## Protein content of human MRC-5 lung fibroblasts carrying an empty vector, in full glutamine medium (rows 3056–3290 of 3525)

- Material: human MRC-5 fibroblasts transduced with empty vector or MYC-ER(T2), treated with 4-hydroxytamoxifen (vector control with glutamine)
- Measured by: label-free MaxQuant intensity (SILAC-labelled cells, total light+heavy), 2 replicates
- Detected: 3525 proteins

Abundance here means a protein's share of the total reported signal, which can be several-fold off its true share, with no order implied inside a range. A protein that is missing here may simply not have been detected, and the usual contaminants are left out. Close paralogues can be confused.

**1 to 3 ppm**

| gene | accession | name |
| --- | --- | --- |
| ABHD10 | Q9NUJ1 | Palmitoyl-protein thioesterase ABHD10, mitochondrial |
| ACAA1 | P09110 | 3-ketoacyl-CoA thiolase, peroxisomal |
| ACADM | P11310 | Medium-chain specific acyl-CoA dehydrogenase, mitochondrial |
| ACOX3 | O15254 | Peroxisomal acyl-coenzyme A oxidase 3 |
| ACY1 | Q03154 | Aminoacylase-1 |
| ADA | P00813 | Adenosine deaminase |
| ADAM9 | Q13443 | Disintegrin and metalloproteinase domain-containing protein 9 |
| AFG3L2 | Q9Y4W6 | Mitochondrial inner membrane m-AAA protease component AFG3L2 |
| AGL | P35573 | Glycogen debranching enzyme |
| AK3 | Q9UIJ7 | GTP:AMP phosphotransferase AK3, mitochondrial |
| AKT2 | P31751 | RAC-beta serine/threonine-protein kinase |
| ALDH1L2 | Q3SY69 | Mitochondrial 10-formyltetrahydrofolate dehydrogenase |
| AMMECR1L/AMMECR1 | Q6DCA0 | AMMECR1-like protein |
| AMPH | P49418 | Amphiphysin |
| ANKRD40 | Q6AI12 | Ankyrin repeat domain-containing protein 40 |
| ARL8A | Q96BM9 | ADP-ribosylation factor-like protein 8A |
| ARMCX1 | Q9P291 | Armadillo repeat-containing X-linked protein 1 |
| ASCC2 | Q9H1I8 | Activating signal cointegrator 1 complex subunit 2 |
| ATL2 | Q8NHH9 | Atlastin-2 |
| ATRX | P46100 | Transcriptional regulator ATRX |
| BAG5 | Q9UL15 | BAG family molecular chaperone regulator 5 |
| BCAT2 | O15382 | Branched-chain-amino-acid aminotransferase, mitochondrial |
| BLOC1S1 | P78537 | Biogenesis of lysosome-related organelles complex 1 subunit 1 |
| BNIP1 | Q12981 | Vesicle transport protein SEC20 |
| BOD1L1 | Q8NFC6 | Biorientation of chromosomes in cell division protein 1-like 1 |
| BSDC1 | Q9NW68 | BSD domain-containing protein 1 |
| BUB1B | O60566 | Mitotic checkpoint serine/threonine-protein kinase BUB1 beta |
| BYSL | Q13895 | Bystin |
| C1D | Q13901 | Nuclear nucleic acid-binding protein C1D |
| CAMK1 | Q14012 | Calcium/calmodulin-dependent protein kinase type 1 |
| CCND1 | P24385 | G1/S-specific cyclin-D1 |
| CCNT1 | O60563 | Cyclin-T1 |
| CDC34 | P49427 | Ubiquitin-conjugating enzyme E2 R1 |
| CDC45 | O75419 | Cell division control protein 45 homolog |
| CDK5RAP2 | Q96SN8 | CDK5 regulatory subunit-associated protein 2 |
| CDKN2AIP | Q9NXV6 | CDKN2A-interacting protein |
| CEBPB | P17676 | CCAAT/enhancer-binding protein beta |
| CEP43 | O95684 | Centrosomal protein 43 |
| CHAF1B | Q13112 | Chromatin assembly factor 1 subunit B |
| CHD8/CHD7 | Q9HCK8 | Chromodomain-helicase-DNA-binding protein 8 |
| CHLSN | Q9BRJ6 | Protein cholesin |
| CHMP2B | Q9UQN3 | Charged multivesicular body protein 2b |
| CLASP2 | O75122 | CLIP-associating protein 2 |
| CLMP | Q9H6B4 | CXADR-like membrane protein |
| CLPB | Q9H078 | Mitochondrial disaggregase |
| CLPX | O76031 | ATP-dependent clpX-like chaperone, mitochondrial |
| CNPY3 | Q9BT09 | Protein canopy homolog 3 |
| COG7 | P83436 | Conserved oligomeric Golgi complex subunit 7 |
| COL8A1 | P27658 | Collagen alpha-1(VIII) chain |
| CTDP1 | Q9Y5B0 | RNA polymerase II subunit A C-terminal domain phosphatase |
| CTIF | O43310 | CBP80/20-dependent translation initiation factor |
| CWC15 | Q9P013 | Spliceosome-associated protein CWC15 homolog |
| DCAF1 | Q9Y4B6 | DDB1- and CUL4-associated factor 1 |
| DCP1B | Q8IZD4 | mRNA-decapping enzyme 1B |
| DCTN6 | O00399 | Dynactin subunit 6 |
| DCXR | Q7Z4W1 | L-xylulose reductase |
| DDB2 | Q92466 | DNA damage-binding protein 2 |
| DFFA | O00273 | DNA fragmentation factor subunit alpha |
| DICER1 | Q9UPY3 | Endoribonuclease Dicer |
| DNAAF5 | Q86Y56 | Dynein axonemal assembly factor 5 |
| DNAJA3 | Q96EY1 | DnaJ homolog subfamily A member 3, mitochondrial |
| DOCK1 | Q14185 | Dedicator of cytokinesis protein 1 |
| DPY19L1 | Q2PZI1 | Protein C-mannosyl-transferase DPY19L1 |
| DTD1 | Q8TEA8 | D-aminoacyl-tRNA deacylase 1 |
| DUSP12 | Q9UNI6 | Dual specificity protein phosphatase 12 |
| DYRK1A | Q13627 | Dual specificity tyrosine-phosphorylation-regulated kinase 1A |
| EDC3 | Q96F86 | Enhancer of mRNA-decapping protein 3 |
| EIF1AD | Q8N9N8 | Probable RNA-binding protein EIF1AD |
| EIF2AK4 | Q9P2K8 | eIF-2-alpha kinase GCN2 |
| EIF4E2 | O60573 | Eukaryotic translation initiation factor 4E type 2 |
| EIF4ENIF1 | Q9NRA8 | Eukaryotic translation initiation factor 4E transporter |
| ELL | P55199 | RNA polymerase II elongation factor ELL |
| ELP2 | Q6IA86 | Elongator complex protein 2 |
| EML1 | O00423 | Echinoderm microtubule-associated protein-like 1 |
| EOGT | Q5NDL2 | EGF domain-specific O-linked N-acetylglucosamine transferase |
| ERCC4 | Q92889 | DNA repair endonuclease XPF |
| ERI3 | O43414 | ERI1 exoribonuclease 3 |
| ERVK3-1 | A0A0U1RQV1 | Endogenous retrovirus group K3 member 1 |
| FABP4/PMP2 | P15090 | Fatty acid-binding protein, adipocyte |
| FMR1 | Q06787 | Fragile X messenger ribonucleoprotein 1 |
| FNBP1 | Q96RU3 | Formin-binding protein 1 |
| FOCAD | Q5VW36 | Focadhesin |
| FRMD4A | Q9P2Q2 | FERM domain-containing protein 4A |
| GIT2 | Q14161 | ARF GTPase-activating protein GIT2 |
| GJA1 | P17302 | Gap junction alpha-1 protein |
| GMDS | O60547 | GDP-mannose 4,6 dehydratase |
| GMPPB | Q9Y5P6 | Mannose-1-phosphate guanylyltransferase catalytic subunit beta |
| GOLGA1 | Q92805 | Golgin subfamily A member 1 |
| GOSR2 | O14653 | Golgi SNAP receptor complex member 2 |
| GPALPP1 | Q8IXQ4 | GPALPP motifs-containing protein 1 |
| GPATCH4 | Q5T3I0 | G patch domain-containing protein 4 |
| GPN1 | Q9HCN4 | GPN-loop GTPase 1 |
| GPX7 | Q96SL4 | Glutathione peroxidase 7 |
| GSDME | O60443 | Gasdermin-E |
| GTF3C5 | Q9Y5Q8 | General transcription factor 3C polypeptide 5 |
| HIBCH | Q6NVY1 | 3-hydroxyisobutyryl-CoA hydrolase, mitochondrial |
| HIF1AN | Q9NWT6 | Hypoxia-inducible factor 1-alpha inhibitor |
| HNMT | P50135 | Histamine N-methyltransferase |
| HPF1 | Q9NWY4 | Histone PARylation factor 1 |
| HSDL1 | Q3SXM5 | Inactive hydroxysteroid dehydrogenase-like protein 1 |
| HSPG2 | P98160 | Basement membrane-specific heparan sulfate proteoglycan core protein |
| IK | Q13123 | Protein Red |
| IL6ST | P40189 | Interleukin-6 receptor subunit beta |
| IMP4 | Q96G21 | U3 small nucleolar ribonucleoprotein protein IMP4 |
| INA | Q16352 | Alpha-internexin |
| INTS13 | Q9NVM9 | Integrator complex subunit 13 |
| ITPR3 | Q14573 | Inositol 1,4,5-trisphosphate-gated calcium channel ITPR3 |
| IVD | P26440 | Isovaleryl-CoA dehydrogenase, mitochondrial |
| KDM1A | O60341 | Lysine-specific histone demethylase 1A |
| KIDINS220 | Q9ULH0 | Kinase D-interacting substrate of 220 kDa |
| KIF14 | Q15058 | Kinesin-like protein KIF14 |
| KIF3B | O15066 | Kinesin-like protein KIF3B |
| KNL1 | Q8NG31 | Outer kinetochore KNL1 complex subunit KNL1 |
| KTI12 | Q96EK9 | Protein KTI12 homolog |
| LDLR | P01130 | Low-density lipoprotein receptor |
| LPXN | O60711 | Leupaxin |
| LRRC8A | Q8IWT6 | Volume-regulated anion channel subunit LRRC8A |
| MAP3K2 | Q9Y2U5 | Mitogen-activated protein kinase kinase kinase 2 |
| MED1 | Q15648 | Mediator of RNA polymerase II transcription subunit 1 |
| MED10 | Q9BTT4 | Mediator of RNA polymerase II transcription subunit 10 |
| METTL5 | Q9NRN9 | rRNA N(6)-adenosine-methyltransferase METTL5 |
| MMP2 | P08253 | 72 kDa type IV collagenase |
| MMS19 | Q96T76 | MMS19 nucleotide excision repair protein homolog |
| MORC2/MORC1 | Q9Y6X9 | ATPase MORC2 |
| MORF4L2 | Q15014 | Mortality factor 4-like protein 2 |
| MRPL47 | Q9HD33 | Large ribosomal subunit protein uL29m |
| MRPS25 | P82663 | Small ribosomal subunit protein mS25 |
| MRPS7 | Q9Y2R9 | Small ribosomal subunit protein uS7m |
| MT-ATP8 | P03928 | ATP synthase F(0) complex subunit 8 |
| MTM1 | Q13496 | Myotubularin |
| MTRR | Q9UBK8 | Methionine synthase reductase |
| NAF1 | Q96HR8 | H/ACA ribonucleoprotein complex non-core subunit NAF1 |
| NCOR2 | Q9Y618 | Nuclear receptor corepressor 2 |
| NDUFA10 | O95299 | NADH dehydrogenase [ubiquinone] 1 alpha subcomplex subunit 10, mitochondrial |
| NDUFAF2 | Q8N183 | NADH dehydrogenase [ubiquinone] 1 alpha subcomplex assembly factor 2 |
| NDUFB8 | O95169 | NADH dehydrogenase [ubiquinone] 1 beta subcomplex subunit 8, mitochondrial |
| NFKB2 | Q00653 | Nuclear factor NF-kappa-B p100 subunit |
| NIPSNAP1 | Q9BPW8 | Protein NipSnap homolog 1 |
| NSMAF | Q92636 | Protein FAN |
| NSMCE1 | Q8WV22 | Non-structural maintenance of chromosomes element 1 homolog |
| NUCB1 | Q02818 | Nucleobindin-1 |
| ORC2 | Q13416 | Origin recognition complex subunit 2 |
| OSBPL6 | Q9BZF3 | Oxysterol-binding protein-related protein 6 |
| OTUD4 | Q01804 | OTU domain-containing protein 4 |
| OXA1L | Q15070 | Mitochondrial inner membrane protein OXA1L |
| PAK1IP1 | Q9NWT1 | p21-activated protein kinase-interacting protein 1 |
| PANX1 | Q96RD7 | Pannexin-1 |
| PCM1 | Q15154 | Pericentriolar material 1 protein |
| PDCL | Q13371 | Phosducin-like protein |
| PEX5 | P50542 | Peroxisomal targeting signal 1 receptor |
| PIK3CD | O00329 | Phosphatidylinositol 4,5-bisphosphate 3-kinase catalytic subunit delta isoform |
| PIK3R4 | Q99570 | Phosphoinositide 3-kinase regulatory subunit 4 |
| PIN4 | Q9Y237 | Peptidyl-prolyl cis-trans isomerase NIMA-interacting 4 |
| PLA2G4A | P47712 | Cytosolic phospholipase A2 |
| PLCD1 | P51178 | 1-phosphatidylinositol 4,5-bisphosphate phosphodiesterase delta-1 |
| PML | P29590 | Protein PML |
| PNKP | Q96T60 | Bifunctional polynucleotide phosphatase/kinase |
| PNPO | Q9NVS9 | Pyridoxine-5'-phosphate oxidase |
| POLA1 | P09884 | DNA polymerase alpha catalytic subunit |
| POLR1A | O95602 | DNA-directed RNA polymerase I subunit RPA1 |
| POLR1G | O15446 | DNA-directed RNA polymerase I subunit RPA34 |
| POLR2L | P62875 | DNA-directed RNA polymerases I, II, and III subunit RPABC5 |
| PPAN | Q9NQ55 | Suppressor of SWI4 1 homolog |
| PPCS | Q9HAB8 | Phosphopantothenate--cysteine ligase |
| PPIL2 | Q13356 | RING-type E3 ubiquitin-protein ligase PPIL2 |
| PPIL4 | Q8WUA2 | Peptidyl-prolyl cis-trans isomerase-like 4 |
| PPM1B | O75688 | Protein phosphatase 1B |
| PRDM8 | Q9NQV8 | PR domain zinc finger protein 8 |
| PRPF39 | Q86UA1 | Pre-mRNA-processing factor 39 |
| PRRC2B | Q5JSZ5 | Protein PRRC2B |
| PSPH | P78330 | Phosphoserine phosphatase |
| PTPN9 | P43378 | Tyrosine-protein phosphatase non-receptor type 9 |
| PUDP | Q08623 | Pseudouridine-5'-phosphatase |
| PXK | Q7Z7A4 | PX domain-containing protein kinase-like protein |
| RAB9A | P51151 | Ras-related protein Rab-9A |
| RBM27 | Q9P2N5 | RNA-binding protein 27 |
| RBM5 | P52756 | RNA-binding protein 5 |
| RCL1 | Q9Y2P8 | RNA 3'-terminal phosphate cyclase-like protein |
| RDH14/NT5C1B | Q9HBH5 | Retinol dehydrogenase 14 |
| RFK | Q969G6 | Riboflavin kinase |
| RIDA | P52758 | 2-iminobutanoate/2-iminopropanoate deaminase |
| RINT1 | Q6NUQ1 | RAD50-interacting protein 1 |
| RIOX2 | Q8IUF8 | Ribosomal oxygenase 2 |
| RIPK2 | O43353 | Receptor-interacting serine/threonine-protein kinase 2 |
| RNASEH2A | O75792 | Ribonuclease H2 subunit A |
| RPF1 | Q9H9Y2 | Ribosome production factor 1 |
| RPP38 | P78345 | Ribonuclease P protein subunit p38 |
| RPS6KB1 | P23443 | Ribosomal protein S6 kinase beta-1 |
| SCAF1 | Q9H7N4 | Splicing factor, arginine/serine-rich 19 |
| SEC14L2 | O76054 | SEC14-like protein 2 |
| SH3BP2 | P78314 | SH3 domain-binding protein 2 |
| SLC16A1 | P53985 | Monocarboxylate transporter 1 |
| SLC16A3 | O15427 | Monocarboxylate transporter 4 |
| SLC7A11 | Q9UPY5 | Cystine/glutamate transporter |
| SP1 | P08047 | Transcription factor Sp1 |
| SP100 | P23497 | Nuclear autoantigen Sp-100 |
| SPDL1 | Q96EA4 | Protein Spindly |
| SPR | P35270 | Sepiapterin reductase |
| SQOR | Q9Y6N5 | Sulfide:quinone oxidoreductase, mitochondrial |
| SRFBP1 | Q8NEF9 | Serum response factor-binding protein 1 |
| STAT5B/STAT5A | P51692 | Signal transducer and activator of transcription 5B |
| STIM1 | Q13586 | Stromal interaction molecule 1 |
| STK38 | Q15208 | Serine/threonine-protein kinase 38 |
| STRIP1/STRIP2 | Q5VSL9 | Striatin-interacting protein 1 |
| STT3A | P46977 | Dolichyl-diphosphooligosaccharide--protein glycosyltransferase subunit STT3A |
| SUGP2 | Q8IX01 | SURP and G-patch domain-containing protein 2 |
| SUN1 | O94901 | SUN domain-containing protein 1 |
| TACC2 | O95359 | Transforming acidic coiled-coil-containing protein 2 |
| TBC1D13 | Q9NVG8 | TBC1 domain family member 13 |
| TBCD | Q9BTW9 | Tubulin-specific chaperone D |
| TBX2 | Q13207 | T-box transcription factor TBX2 |
| TFAM | Q00059 | Transcription factor A, mitochondrial |
| THADA | Q6YHU6 | tRNA (32-2'-O)-methyltransferase regulator THADA |
| TM9SF3 | Q9HD45 | Transmembrane 9 superfamily member 3 |
| TMED5 | Q9Y3A6 | Transmembrane emp24 domain-containing protein 5 |
| TMEM165 | Q9HC07 | Putative divalent cation/proton antiporter TMEM165 |
| TOMM22 | Q9NS69 | Mitochondrial import receptor subunit TOM22 homolog |
| TOR1AIP1 | Q5JTV8 | Torsin-1A-interacting protein 1 |
| TRAM1 | Q15629 | Translocating chain-associated membrane protein 1 |
| TRAPPC3 | O43617 | Trafficking protein particle complex subunit 3 |
| TRIM5 | Q9C035 | Tripartite motif-containing protein 5 |
| TRRAP | Q9Y4A5 | Transformation/transcription domain-associated protein |
| TTC4 | O95801 | Tetratricopeptide repeat protein 4 |
| TXN2 | Q99757 | Thioredoxin, mitochondrial |
| UBE4A | Q14139 | Ubiquitin conjugation factor E4 A |
| UBXN6 | Q9BZV1 | UBX domain-containing protein 6 |
| UPF2 | Q9HAU5 | Regulator of nonsense transcripts 2 |
| UTP4 | Q969X6 | U3 small nucleolar RNA-associated protein 4 homolog |
| UXT | Q9UBK9 | Protein UXT |
| VPS39 | Q96JC1 | Vam6/Vps39-like protein |
| WAPL | Q7Z5K2 | Wings apart-like protein homolog |
| XRCC1 | P18887 | DNA repair protein XRCC1 |
| ZDHHC13 | Q8IUH4 | Palmitoyltransferase ZDHHC13 |
| ZNF830 | Q96NB3 | Zinc finger protein 830 |
| ZNHIT6 | Q9NWK9 | Box C/D snoRNA protein 1 |